## Alkylglycerone-phosphate synthase (AGPS), Chlorocebus sabaeus

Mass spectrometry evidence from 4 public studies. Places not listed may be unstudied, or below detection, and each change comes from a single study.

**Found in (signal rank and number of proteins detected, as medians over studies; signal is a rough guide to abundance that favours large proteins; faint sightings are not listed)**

- Vero E6 cells (Chlorocebus sabaeus with Severe acute respiratory syndrome coronavirus 2) — rank 1100 of 4400 (3 studies, 520 to 1600)
- Vero E6 cells — rank 1300 of 5100 (2 studies, 540 to 2000)
- COS-7 cells — rank 2200 of 7900 (1 study)